== PTCD1 (Pentatricopeptide repeat-containing protein 1, mitochondrial), Homo sapiens (entries 1 to 163 of 326) ==

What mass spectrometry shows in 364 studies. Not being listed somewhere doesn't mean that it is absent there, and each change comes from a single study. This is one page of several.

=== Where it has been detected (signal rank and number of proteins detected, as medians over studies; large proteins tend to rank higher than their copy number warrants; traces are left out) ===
- cardiac organoids  no. 210 of 6600 (1 study)
- RH36 cells  no. 390 of 4300 (1 study)
- OCI-Ly1 cells  no. 610 of 7900 (1 study)
- CuFi-5 cells  no. 460 of 3700 (1 study)
- organotypic epidermis  no. 680 of 6700 (1 study)
- cultured cancer cells  no. 820 of 8300 (1 study)
- intracellular in epithelial cells (Pseudomonas aeruginosa with Homo sapiens)  no. 640 of 4200 (1 study)
- VCaP cells  no. 880 of 7100 (1 study)
- epithelial cells  no. 620 of 2900 (1 study)
- HSMM-C3 cells  no. 850 of 4100 (1 study)
- iPSC-derived cardiac cells  no. 1100 of 6800 (1 study)
- synovial fibroblasts  no. 1200 of 6000 (1 study)
- OE33 cells  no. 1100 of 5500 (1 study)
- bone marrow mesenchymal stromal cells  no. 1200 of 5800 (1 study)
- PNT1A cells  no. 1500 of 5300 (1 study)
- RKO cells  no. 1700 of 7000 (5 studies, 1200 to 3900)
- LS1034 cells  no. 1800 of 7900 (1 study)
- NUGC cells  no. 1000 of 2200 (1 study)
- HUVEC-CS cells  no. 1700 of 5900 (1 study)
- RC-K8 cells  no. 2000 of 7800 (1 study)
- Ewing sarcoma cells  no. 1900 of 7300 (1 study)
- MKN cells  no. 1100 of 2200 (1 study)
- hCMEC/D3 cells  no. 1300 of 3200 (1 study)
- RPE-1 cells  no. 1500 of 4600 (1 study)
- A549-hACE2 cells  no. 1900 of 6700 (1 study)
- iPSC-derived dopaminergic neurons  no. 2100 of 8800 (1 study)
- LGG275 astrocytoma cells  no. 1700 of 5300 (1 study)
- A549-hACE2 cells (Homo sapiens with Severe acute respiratory syndrome coronavirus 2)  no. 1900 of 6700 (1 study)
- colon organoids  no. 1400 of 3300 (1 study)
- HFE cells  no. 1000 of 1700 (1 study)
- SK-BR-3 cells  no. 1700 of 4400 (2 studies, 1200 to 2200)
- SIG-M5 cells  no. 2000 of 5800 (1 study)
- HCCLM3 cells  no. 2000 of 5800 (1 study)
- UPMM2 cells  no. 1400 of 3000 (1 study)
- Flp-In T-REx 293 cells  no. 2400 of 8300 (1 study)
- HPAF-II cells  no. 1400 of 2700 (1 study)
- SK-N-BE(2) cells  no. 2200 of 6600 (2 studies, 2100 to 2200)
- D283 Med cells  no. 2600 of 9600 (1 study)
- UPMM3 cells  no. 1500 of 3200 (1 study)
- pancreatic cancer cells  no. 2100 of 5900 (2 studies, 1400 to 2700)
- MV4-11 cells  no. 2300 of 7400 (3 studies, 1700 to 4900)
- patient-derived tumoroids  no. 2200 of 6600 (1 study)
- N/TERT keratinocytes  no. 1900 of 4700 (1 study)
- UPMD2 cells  no. 1600 of 3200 (1 study)
- CFPAC-1 cells  no. 1400 of 2300 (1 study)
- left ventricle  no. 2200 of 5500 (2 studies, 190 to 4200)
- HEL92.1.7 cells  no. 2200 of 5800 (1 study)
- umbilical vein endothelial cells  no. 2400 of 6500 (1 study)
- SUIT-2 cells  no. 1500 of 2500 (1 study)
- 293T cells  no. 2600 of 7600 (1 study)
- Huh7 cells (Homo sapiens with MERS coronavirus)  no. 2500 of 6900 (1 study)
- Huh7 cells (Homo sapiens with Severe acute respiratory syndrome coronavirus 2)  no. 2300 of 5900 (2 studies, 2200 to 2500)
- Capan-2 cells  no. 1500 of 2400 (1 study)
- SD-1 cells  no. 2300 of 5700 (1 study)
- 293T cells (Homo sapiens with Severe acute respiratory syndrome coronavirus 2)  no. 2700 of 7600 (1 study)
- BxPC-3 cells  no. 1500 of 2400 (1 study)
- MNT-1 cells  no. 2300 of 5800 (2 studies, 900 to 3800)
- Caco-2 cells  no. 2400 of 5900 (2 studies, 2000 to 2900)
- ME-1 cells  no. 2400 of 5800 (1 study)
- A549 cells (Homo sapiens with Influenza A virus)  no. 2600 of 7100 (4 studies, 2300 to 4600)
- RD cells  no. 2800 of 7700 (2 studies, 590 to 5000)
- imBMEP-A cells  no. 1900 of 3500 (1 study)
- HCT116 cells  no. 2400 of 5900 (14 studies, middle half 1900 to 3500)
- 1321N1 cells  no. 3400 of 11000 (1 study)
- NCI-H1568 cells  no. 2800 of 7200 (1 study)
- SK-N-BE(2) cells (Homo sapiens with Human alphaherpesvirus 3)  no. 2500 of 5600 (1 study)
- 92-1 cells  no. 1800 of 2900 (1 study)
- N/TERT-1 keratinocytes  no. 2700 of 6900 (1 study)
- EOL-1 cells  no. 2500 of 5900 (1 study)
- HEK293T cells  no. 2800 of 7000 (19 studies, middle half 1800 to 4000)
- THP-1 macrophages (Homo sapiens with Vaccinia virus)  no. 2800 of 7200 (1 study)
- THP-1 macrophages  no. 2500 of 5500 (3 studies, 2500 to 2800)
- ML-2 cells  no. 2500 of 5800 (1 study)
- heart left ventricle  no. 2800 of 6800 (2 studies, 83 to 5400)
- Kasumi-1 cells  no. 2600 of 5900 (1 study)
- hTERT RPE-1 cells  no. 2800 of 7100 (1 study)
- Hs 766T cells  no. 1800 of 2700 (1 study)
- THP-1 cells  no. 2500 of 5300 (4 studies, 1900 to 4800)
- PL45 cells  no. 1700 of 2500 (1 study)
- OCI-AML3 cells  no. 2600 of 6000 (1 study)
- JeKo-1 cells  no. 2500 of 5500 (1 study)
- induced regulatory T cells  no. 2000 of 3500 (1 study)
- Huh7 cells (Homo sapiens with SARS coronavirus)  no. 2800 of 6500 (1 study)
- RS4;11 cells  no. 2600 of 5800 (1 study)
- SK-MEL-28 cells  no. 3600 of 11000 (1 study)
- KM12 cells  no. 2900 of 6700 (1 study)
- SET-2 cells  no. 2700 of 5900 (1 study)
- glioblastoma cells  no. 3000 of 7200 (3 studies, 670 to 6000)
- Calu-3 cells  no. 3000 of 7400 (1 study)
- UT-7 cells  no. 2700 of 5900 (1 study)
- NCI-H660 cells  no. 3400 of 9500 (1 study)
- Huh7 cells  no. 3100 of 7400 (9 studies, middle half 2800 to 3900)
- prostate tumor orthograft (Homo sapiens with Mus musculus)  no. 1900 of 2700 (1 study)
- embryonic stem cells  no. 3100 of 7200 (5 studies, 1600 to 4800)
- H1299 cells  no. 3100 of 7500 (2 studies, 2200 to 4100)
- lymphoma cell lines  no. 3500 of 9100 (1 study)
- PLB-985 cells  no. 2800 of 5900 (1 study)
- MCF-7 cells  no. 3000 of 6600 (10 studies, middle half 1800 to 4200)
- fibroblasts (Homo sapiens with Human betaherpesvirus 5)  no. 3000 of 6900 (1 study)
- NCI-H929 cells  no. 3400 of 8500 (1 study)
- A549 cells (Homo sapiens with Severe acute respiratory syndrome coronavirus 2)  no. 2900 of 6000 (2 studies, 2400 to 3300)
- cancer cell lines  no. 3100 of 6900 (2 studies, 2300 to 3900)
- HL-60 cells  no. 2800 of 5700 (3 studies, 2100 to 3600)
- PL-21 cells  no. 2800 of 5700 (1 study)
- BE(2)-C cells  no. 3200 of 7400 (1 study)
- ovarian tumor  no. 3200 of 7300 (1 study)
- activated CD4+ T cells  no. 2200 of 3400 (1 study)
- MM6 cells  no. 2900 of 5900 (1 study)
- JJN-3 cells  no. 3500 of 8400 (1 study)
- OCI-AML5 cells  no. 2900 of 5900 (1 study)
- LNCaP cells  no. 3000 of 6400 (4 studies, 1000 to 3100)
- prostate cancer cells  no. 3700 of 9600 (1 study)
- OCI-AML2 cells  no. 3000 of 6100 (1 study)
- MCF7 and T47D cells  no. 3300 of 7400 (1 study)
- Jurkat cells  no. 3300 of 7500 (6 studies, 1900 to 5000)
- SKM-1 cells  no. 3000 of 6000 (1 study)
- SW480 cells  no. 3300 of 7400 (6 studies, 2200 to 4100)
- iPSC-derived neurons  no. 3100 of 6400 (2 studies, 870 to 5400)
- Caco-2 cells (Homo sapiens with Severe acute respiratory syndrome coronavirus 2)  no. 2800 of 5100 (4 studies, 2500 to 3300)
- A2780 cells  no. 3400 of 7600 (2 studies, 3100 to 3700)
- GP2d cells  no. 3100 of 6200 (1 study)
- A375 cells  no. 3200 of 6800 (7 studies, 850 to 5300)
- KMS-34 cells  no. 2700 of 4700 (1 study)
- GAMG cells  no. 3300 of 7000 (2 studies, 1800 to 4700)
- Calu-3 cells (Homo sapiens with Severe acute respiratory syndrome coronavirus 2)  no. 3400 of 7400 (1 study)
- 1BR3-hTERT cells  no. 3400 of 7400 (1 study)
- LS180 cells  no. 4100 of 11000 (1 study)
- BT-474 cells  no. 3500 of 7700 (2 studies, 2400 to 4500)
- HAP1 cells  no. 3300 of 7100 (5 studies, 2100 to 3900)
- HEK293 cells  no. 3400 of 7200 (23 studies, middle half 2700 to 4000)
- PC-3 cells  no. 3400 of 7500 (5 studies, 1100 to 4500)
- A549 cells  no. 3400 of 7300 (18 studies, middle half 2700 to 4300)
- HepG2 cells  no. 3500 of 7700 (13 studies, middle half 2900 to 3800)
- MM.1S cells  no. 3100 of 5900 (5 studies, 2600 to 4300)
- K562 cells  no. 3100 of 6100 (18 studies, middle half 2100 to 3900)
- embryoid bodies  no. 3400 of 7200 (1 study)
- NB4 cells  no. 3100 of 6000 (1 study)
- KG-1 cells  no. 3200 of 6000 (1 study)
- hematopoietic stem cells  no. 2400 of 3500 (1 study)
- HT-29 cells  no. 3700 of 8300 (4 studies, 2900 to 4300)
- H441 cells  no. 3600 of 7700 (2 studies, 3400 to 3800)
- SU.86.86 cells  no. 3600 of 7900 (1 study)
- MOLM-13 cells  no. 3600 of 7600 (2 studies, 2300 to 4900)
- CD4+ T cells  no. 3600 of 7700 (1 study)
- QBI-293 cells  no. 3400 of 7000 (1 study)
- SK-MEL-2 cells  no. 3700 of 8000 (1 study)
- NCI-H1975 cells  no. 3700 of 7900 (1 study)
- T-REx-293 cells  no. 4000 of 8900 (1 study)
- MDA-MB-231-LM2 cells  no. 3200 of 5600 (1 study)
- DU145 cells  no. 3300 of 6200 (2 studies, 2900 to 3800)
- adrenal gland  no. 3400 of 6300 (1 study)
- 22Rv1 cells  no. 3400 of 6300 (4 studies, 700 to 4900)
- Mono-Mac-6 cells  no. 3300 of 6000 (1 study)
- SNU-C5 cells (Homo sapiens with Escherichia coli)  no. 4100 of 9100 (1 study)
- U-87 MG cells  no. 3800 of 7900 (2 studies, 2800 to 4900)
- SUM159PT cells  no. 3200 of 5600 (3 studies, 2600 to 4200)
- induced pluripotent stem cells  no. 3800 of 7800 (10 studies, middle half 3100 to 4300)
- MDA-MB-231 cells  no. 3700 of 7000 (7 studies, 1300 to 5100)
- MD55A3 cells  no. 3800 of 7700 (1 study)
- BLM cells  no. 3900 of 7700 (1 study)
- colon cancer cells  no. 3500 of 6100 (1 study)
- A673 cells  no. 3500 of 6300 (1 study)
- gastric cancer cell lines  no. 3800 of 7500 (1 study)